# Pseudomonas putida PP_4888 – Methyl-accepting chemotaxis transducer [Q88DD9]

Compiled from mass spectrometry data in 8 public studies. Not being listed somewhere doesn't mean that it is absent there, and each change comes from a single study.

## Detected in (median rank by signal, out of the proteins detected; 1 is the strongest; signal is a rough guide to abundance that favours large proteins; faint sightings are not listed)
* cultured cells	#810 of 2000 (7 studies, 450 to 1800)

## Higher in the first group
* gacA deletion vs parent strain — engineered Pseudomonas putida KT2440 strain 2162 cells — 220-fold (n=4)
* CRISPRi PP_0812+PP_0815+PP_2136 vs control strain — Pseudomonas putida KT2440 CRISPRi strains engineered for isoprenol production — 1.7-fold (n=3)
* CRISPRi PP_0812+PP_2136 vs control strain — Pseudomonas putida KT2440 CRISPRi strains engineered for isoprenol production — 1.8-fold (n=3)

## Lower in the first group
* isoprenol vs no isoprenol — Pseudomonas putida KT2440 strain HGL0500 cultured in M9 glucose medium — 2.6-fold (n=3)
* isoprenol vs no isoprenol — Pseudomonas putida KT2440 strain HGL0640 cultured in M9 glucose medium — 3.2-fold (n=3)